== TG 12:0_14:0_18:0 ==

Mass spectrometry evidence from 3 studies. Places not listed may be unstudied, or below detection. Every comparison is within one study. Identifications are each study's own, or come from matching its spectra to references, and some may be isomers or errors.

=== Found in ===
whole body (Haemonchus contortus); 1 study
U2OS cells (Homo sapiens); 1 study
blood (Homo sapiens); 1 study